## Histone H1.3 (H1-3) in Homo sapiens (entries 1 to 275 of 825)

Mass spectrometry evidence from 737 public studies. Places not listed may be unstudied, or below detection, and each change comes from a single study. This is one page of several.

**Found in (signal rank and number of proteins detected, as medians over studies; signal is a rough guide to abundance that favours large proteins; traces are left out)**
Flp-In T-REx 293 cells: #1 of 8300 (1 study)
CD8+ CAR-T cells: #3 of 6400 (1 study)
pluripotent stem cells: #4 of 5600 (1 study)
KCNR cells: #7 of 8700 (1 study)
H460 cells: #5 of 3000 (1 study)
pancreatic cancer cells: #7 of 4000 (1 study)
naive T cells: #9 of 5400 (1 study)
CD3+ T cells: #7 of 3100 (1 study)
CD34+ hematopoietic stem/progenitor cells: #11 of 7000 (1 study)
iPSC-derived podocytes: #8 of 3400 (1 study)
Burkitt lymphoma tumor: #10 of 4900 (1 study)
143B cells: #11 of 4500 (1 study)
T24 cells: #14 of 6100 (2 studies, 9 to 18)
MAST109 cells: #17 of 8700 (1 study)
hESC-derived organoids: #16 of 7200 (1 study)
neuroblastoma cells: #7 of 1200 (2 studies, 4 to 10)
B cells: #16 of 4900 (2 studies, 5 to 26)
A549 cells (Homo sapiens with Influenza A virus): #19 of 6600 (2 studies, 7 to 31)
patient-derived glioblastoma cells: #19 of 4100 (1 study)
SEM cells: #29 of 8100 (1 study)
N/TERT-1 keratinocytes: #28 of 6900 (1 study)
HaCaT cells (Homo sapiens with Human alphaherpesvirus 1): #28 of 5800 (1 study)
BEAS-2B cells: #19 of 2500 (1 study)
nasal epithelium ALI culture (Homo sapiens with Severe acute respiratory syndrome coronavirus 2): #27 of 4300 (1 study)
duodenum: #16 of 1500 (1 study)
H1975 cells: #23 of 3000 (1 study)
memory T cells: #33 of 5500 (1 study)
nasal epithelium ALI culture: #31 of 4300 (1 study)
spleen: #27 of 3200 (1 study)
placenta: #26 of 2500 (1 study)
tonsil: #33 of 3600 (2 studies, 32 to 34)
umbilical cord blood: #28 of 2200 (1 study)
H1944 cells: #31 of 2700 (1 study)
induced hepatocytes: #49 of 5900 (1 study)
CD4+ CAR-T cells: #46 of 5100 (1 study)
TIG-3 cells: #53 of 6700 (1 study)
oral squamous cell carcinoma tissue: #29 of 1700 (1 study)
Mast97 cells: #67 of 8700 (1 study)
proximal tubular epithelial cells: #62 of 6400 (1 study)
umbilical vein endothelial cells: #58 of 5400 (5 studies, 21 to 1200)
MelJuso cells: #49 of 3400 (1 study)
intermediate monocytes: #54 of 4100 (1 study)
intestine: #45 of 2600 (1 study)
iPSC-derived cardioids: #61 of 4600 (1 study)
CD4+ T cells: #49 of 2700 (5 studies, 9 to 1000)
ventricular zone: #52 of 2600 (1 study)
MCF7-TR cells: #37 of 1300 (1 study)
alveolar type 2 epithelial cells: #53 of 2600 (1 study)
lateral ganglionic eminence: #29 of 770 (1 study)
WM239A cells: #92 of 7200 (1 study)
SK-BR-3 cells: #84 of 5600 (3 studies, 16 to 180)
medial ganglionic eminence: #35 of 760 (1 study)
ChiPS4 cells: #82 of 3900 (1 study)
kidney organoids: #86 of 4200 (1 study)
bile duct: #91 of 4600 (1 study)
tumor: #110 of 6200 (1 study)
CD8+ T cells: #51 of 1300 (3 studies, 3 to 360)
KBM-7 cells: #120 of 7500 (1 study)
IGROV1 cells: #100 of 5200 (1 study)
pleura: #110 of 5500 (1 study)
leukocytes: #43 of 880 (1 study)
HT-29 cells: #130 of 8000 (4 studies, 8 to 1200)
H4 cells: #110 of 5100 (1 study)
gingiva: #59 of 1400 (1 study)
conventional CD4+ T cells: #89 of 3000 (1 study)
mammary xenograft tumor (Homo sapiens with Mus musculus): #150 of 8100 (1 study)
MEL202 R625G-DEG cells: #160 of 7900 (1 study)
low-grade serous ovarian carcinoma cell lines: #130 of 5500 (1 study)
THP-1 cells: #130 of 4800 (9 studies, middle half 45 to 420)
A549 cells (Homo sapiens with Influenza B virus): #140 of 5300 (1 study)
dorsal subventricular zone: #53 of 770 (1 study)
DAOY cells: #160 of 7000 (1 study)
appendix: #91 of 2000 (1 study)
seminal vesicle: #87 of 1800 (1 study)
oral squamous cell carcinoma: #140 of 4600 (1 study)
peripheral blood mononuclear cells: #170 of 6300 (3 studies, 15 to 190)
A2780 cells: #180 of 7300 (3 studies, 150 to 1100)
B-ALL cells: #99 of 1800 (1 study)
A549 cells (Homo sapiens with Human adenovirus C serotype 5): #180 of 5600 (1 study)
endometrium: #150 of 4000 (1 study)
colon: #110 of 1900 (5 studies, 15 to 330)
double-positive cells: #190 of 5800 (1 study)
OE33 cells: #190 of 5500 (1 study)
hippocampus: #170 of 4100 (2 studies, 80 to 260)
AC16 cells: #210 of 6500 (2 studies, 11 to 410)
Caco-2 cells (Homo sapiens with Severe acute respiratory syndrome coronavirus 2): #200 of 5200 (3 studies, 8 to 2100)
anus: #140 of 2600 (1 study)
medulloblastoma: #240 of 7200 (1 study)
OVSAHO cells: #200 of 5000 (1 study)
telencephalic organoids: #220 of 5900 (1 study)
neurons: #220 of 5800 (1 study)
SiHa cells (Homo sapiens with Human papillomavirus type 16): #190 of 3900 (1 study)
SH-SY5Y cells: #260 of 7300 (10 studies, middle half 59 to 1100)
K029A cells: #250 of 6600 (1 study)
midbrain organoids: #250 of 6300 (1 study)
T-ALL cells: #220 of 4800 (2 studies, 56 to 380)
RPMI 8226 cells: #180 of 3200 (2 studies, 150 to 210)
striatum: #93 of 840 (1 study)
medulla oblongata: #180 of 2900 (1 study)
metastatic pancreatic ductal adenocarcinoma tumor: #270 of 7000 (1 study)
brain organoids (Homo sapiens with Oropouche virus): #240 of 5200 (1 study)
cerebellar white matter: #100 of 890 (1 study)
cerebellar cortex: #97 of 790 (1 study)
A375 cells: #250 of 5100 (8 studies, middle half 47 to 400)
blastocyst: #270 of 5800 (1 study)
regulatory T cells: #200 of 3100 (1 study)
uterine fluid: #180 of 2400 (1 study)
A549-ACE2 cells (Homo sapiens with Severe acute respiratory syndrome-related coronavirus): #270 of 5700 (1 study)
ovarian carcinoma: #240 of 4400 (1 study)
A549 cells (Homo sapiens with Severe acute respiratory syndrome coronavirus 2): #260 of 4500 (3 studies, 210 to 1500)
A673 cells: #310 of 6300 (1 study)
tumor pericytes: #290 of 5600 (1 study)
KMS-34 cells: #270 of 4700 (1 study)
cortical plate: #200 of 2600 (1 study)
trophectoderm-like cells: #380 of 8600 (1 study)
LUHMES cells: #280 of 4700 (2 studies, 9 to 550)
A549 cells: #340 of 6200 (24 studies, middle half 110 to 1300)
HL-60 cells: #320 of 5600 (2 studies, 300 to 350)
iPS cells: #300 of 4300 (3 studies, 16 to 440)
H9 embryonic stem cells: #300 of 4600 (1 study)
SNU-C5 cells (Homo sapiens with Escherichia coli): #440 of 9100 (1 study)
infrarenal aorta: #220 of 2300 (1 study)
breast: #180 of 1400 (3 studies, 89 to 830)
skin tumor: #380 of 6500 (1 study)
mural thrombus: #200 of 1700 (1 study)
SCC-25 cells: #280 of 3300 (1 study)
SNU-C5 cells: #430 of 8000 (1 study)
HSC-6 cells: #280 of 3200 (1 study)
gastric cancer cell lines: #430 of 7500 (1 study)
A549-hACE2 cells (Homo sapiens with Severe acute respiratory syndrome coronavirus 2): #420 of 6700 (1 study)
hematopoietic stem cells: #310 of 3500 (1 study)
induced pluripotent stem cells: #460 of 7500 (14 studies, middle half 140 to 1200)
dermal fibroblasts: #420 of 6100 (4 studies, 95 to 800)
fibroblasts (Homo sapiens with Human betaherpesvirus 5): #450 of 6900 (1 study)
tumor-associated macrophages: #370 of 4700 (2 studies, 160 to 590)
monocyte-derived macrophages: #390 of 5000 (8 studies, middle half 240 to 1400)
SK-OV-3 cells: #340 of 3900 (5 studies, 190 to 2300)
KG-1a cells: #430 of 6000 (1 study)
NB4 cells: #440 of 6000 (1 study)
prostate cancer cells: #380 of 4500 (2 studies, 13 to 750)
A549-hACE2 cells: #480 of 6700 (1 study)
BE(2)-C cells: #350 of 3500 (1 study)
KM12 cells: #380 of 4300 (1 study)
AML blasts: #420 of 5000 (1 study)
MOLM-13 cells: #520 of 7600 (2 studies, 11 to 1000)
subplate: #170 of 830 (1 study)
K562 cells: #480 of 6200 (10 studies, middle half 320 to 910)
hair shaft: #130 of 440 (1 study)
luminal progenitor cells: #480 of 5800 (1 study)
dorsolateral prefrontal cortex: #340 of 2800 (1 study)
melanoma tumor: #330 of 2700 (1 study)
HFFF-TERT fibroblasts (Homo sapiens with Vaccinia virus): #540 of 6900 (2 studies, 380 to 690)
coronary artery smooth muscle cells: #390 of 3600 (2 studies, 280 to 490)
OCI-AML5 cells: #500 of 5900 (1 study)
SW620 cells: #560 of 7200 (2 studies, 490 to 630)
LPS141 cells: #550 of 6600 (1 study)
LP-1 cells: #610 of 8100 (1 study)
fibroblasts (Homo sapiens with Murine respirovirus): #580 of 7300 (1 study)
ovary: #410 of 3600 (2 studies, 40 to 780)
T2 cells: #470 of 4700 (1 study)
RS4;11 cells: #520 of 5800 (1 study)
embryonic stem cells: #620 of 8100 (4 studies, 180 to 2500)
LNCaP-abl cells: #300 of 1900 (1 study)
CHME3 cells: #430 of 3800 (1 study)
induced regulatory T cells: #420 of 3500 (1 study)
Huh7 xenograft tumor (Homo sapiens with Mus musculus): #470 of 4400 (1 study)
cerebral organoids: #560 of 6100 (5 studies, 22 to 3300)
THP-1 macrophages (Homo sapiens with Vaccinia virus): #610 of 7200 (1 study)
ML-2 cells: #550 of 5800 (1 study)
Ewing sarcoma xenograft tumors (Homo sapiens with Mus musculus): #540 of 5600 (1 study)
fibroblasts: #600 of 6800 (3 studies, 230 to 910)
SD-1 cells: #550 of 5700 (1 study)
SK-N-BE(2)-C cells: #500 of 4700 (1 study)
HFFF-TERT fibroblasts: #610 of 6900 (2 studies, 430 to 780)
occipital cortex: #460 of 3800 (1 study)
SIG-M5 cells: #580 of 5800 (1 study)
induced neurons: #670 of 7800 (2 studies, 600 to 740)
iPSC-derived neural cells: #700 of 8300 (1 study)
iPSC-derived cardiomyocytes: #530 of 4700 (4 studies, 5 to 3100)
HEK293T cells (Homo sapiens with Human immunodeficiency virus 2): #220 of 820 (1 study)
OKF6/TERT1 cells: #500 of 4100 (1 study)
parietal cortex: #480 of 3700 (1 study)
choroid plexus organoids: #620 of 6300 (1 study)
neural progenitor cells: #490 of 4000 (4 studies, 160 to 700)
stratum corneum: #460 of 3500 (1 study)
RCC4 cells: #630 of 6300 (1 study)
embryoid bodies: #690 of 7200 (1 study)
air-liquid interface bronchial epithelial cultures (Homo sapiens with Rhinovirus C): #360 of 1900 (1 study)
TT cells: #730 of 8100 (1 study)
temporal lobe: #500 of 3800 (1 study)
hTERT-BJ-5ta fibroblasts: #390 of 2300 (1 study)
lymph node: #370 of 2000 (1 study)
CaOV3 cells: #590 of 5000 (1 study)
MCF7 cells: #570 of 4600 (29 studies, middle half 100 to 1100)
SUM159PT cells: #640 of 5600 (5 studies, 120 to 1100)
AMO-1 cells: #440 of 2600 (1 study)
HEK293T cells (Homo sapiens with Human immunodeficiency virus 1): #240 of 800 (1 study)
BT-474 cells: #680 of 6100 (3 studies, 5 to 900)
A431/CCKBR cells: #520 of 3500 (1 study)
jejunal enterocytes: #690 of 6200 (1 study)
mitral valve: #380 of 1900 (2 studies, 180 to 580)
RKO cells: #600 of 4700 (8 studies, middle half 110 to 1100)
HaCaT cells: #610 of 4900 (6 studies, 12 to 3000)
A549-ACE2 cells: #680 of 6000 (2 studies, 200 to 1200)
OCI cells: #480 of 2900 (1 study)
BT-549 cells: #760 of 7000 (3 studies, 300 to 1200)
KYSE-270 cells: #830 of 8300 (1 study)
kidney tubular epithelial cells: #880 of 9200 (1 study)
RD cells (Homo sapiens with Enterovirus A71): #470 of 2600 (1 study)
NIH:OVCAR-3 cells: #650 of 4900 (1 study)
HPB-ALL cells: #520 of 3200 (1 study)
jejunal mucosa: #740 of 6400 (1 study)
1BR3-hTERT cells: #800 of 7400 (1 study)
esophagus: #550 of 3400 (3 studies, 220 to 1900)
A549-ACE2 cells (Homo sapiens with Severe acute respiratory syndrome coronavirus 2): #740 of 6000 (2 studies, 270 to 1200)
thyroid gland: #510 of 2800 (2 studies, 410 to 620)
blood neutrophils: #600 of 3800 (7 studies, 21 to 2800)
dermal microvascular endothelial cells: #810 of 6700 (2 studies, 340 to 1300)
pericytes (Homo sapiens with Human immunodeficiency virus 1 with Severe acute respiratory syndrome coronavirus 2): #800 of 6500 (1 study)
MV4-11 cells: #810 of 6700 (4 studies, 11 to 950)
MDA-MB-435 cells: #450 of 2000 (1 study)
SET-2 cells: #770 of 5900 (1 study)
fibroblasts (Homo sapiens with human cytomegalovirus): #820 of 6600 (1 study)
JeKo-1 cells: #760 of 5500 (1 study)
nasal mucosa: #660 of 4000 (1 study)
GAMG cells: #900 of 7400 (1 study)
lung: #560 of 2900 (6 studies, 28 to 1600)
colon organoids: #920 of 7500 (1 study)
spinal cord: #300 of 820 (1 study)
carotid atherosclerotic plaque: #710 of 4400 (1 study)
HAP1 cells: #880 of 6700 (8 studies, middle half 710 to 1100)
HEL92.1.7 cells: #830 of 5800 (1 study)
T47D cells: #810 of 5600 (5 studies, 120 to 2300)
ascending colon: #520 of 2300 (1 study)
P12-ICHIKAWA cells: #630 of 3300 (1 study)
iPSC-derived midbrain dopaminergic neurons: #910 of 6800 (2 studies, 300 to 1500)
HEK293T cells: #840 of 5700 (27 studies, middle half 20 to 1500)
thyroid: #500 of 2000 (2 studies, 25 to 980)
pericytes (Homo sapiens with Severe acute respiratory syndrome coronavirus 2): #900 of 6500 (1 study)
myotubes: #770 of 4800 (1 study)
HFF-1 cells: #820 of 5400 (3 studies, 17 to 1700)
pluripotent stem cell-derived neurons: #720 of 4100 (1 study)
HEK293 cells: #890 of 6100 (23 studies, middle half 450 to 2000)
astrocytes (Homo sapiens with Human immunodeficiency virus 1 with Severe acute respiratory syndrome coronavirus 2): #860 of 5600 (1 study)
RD cells: #1000 of 7700 (2 studies, 16 to 2000)
A549 cells (Homo sapiens with Simian adenovirus Y25 with Severe acute respiratory syndrome coronavirus 2): #940 of 6400 (1 study)
HFF-1 cells (Homo sapiens with Monkeypox virus): #650 of 3000 (1 study)
CCRF-CEM cells: #710 of 3600 (1 study)
Jurkat cells: #960 of 6400 (14 studies, middle half 230 to 1500)
MOLT-16 cells: #700 of 3400 (1 study)
PEER cells: #710 of 3400 (1 study)
jejunal enteroids: #1000 of 6700 (1 study)
sputum: #280 of 530 (3 studies, 260 to 410)
peripheral blood leukocytes: #790 of 4100 (1 study)
transplanted colon organoids: #1000 of 6700 (1 study)
THP-1 macrophages: #870 of 4800 (7 studies, 51 to 1500)
C-33 A cells: #470 of 1400 (1 study)
iPSC-derived cardiac cells: #1100 of 6800 (1 study)
SW1463 cells: #1200 of 8600 (1 study)
trophoblast stem cells: #850 of 4400 (1 study)
neuroepithelial stem cells: #730 of 3200 (1 study)
OCI-AML2 cells: #1000 of 6100 (1 study)
KG-1 cells: #1000 of 6000 (1 study)
PC-3 cells: #1100 of 6900 (3 studies, 34 to 1600)
ovarian tumor: #1200 of 8100 (2 studies, 760 to 1600)
MCF10A cells: #990 of 5600 (7 studies, 19 to 3400)
BT-20 cells: #1000 of 6000 (2 studies, 320 to 1700)
U-937 cells: #930 of 4900 (7 studies, 70 to 2500)
pancreatic tumor: #1200 of 7600 (3 studies, 1100 to 1800)
SK-N-SH cells (Homo sapiens with Japanese encephalitis virus): #760 of 3200 (1 study)
JHOC-5 cells: #970 of 5100 (1 study)
Hs 578T cells: #1000 of 5600 (2 studies)
BLM cells: #1200 of 7700 (1 study)
aortic endothelial cells: #840 of 3700 (1 study)
DLD-1 cells: #960 of 4600 (5 studies, 6 to 2200)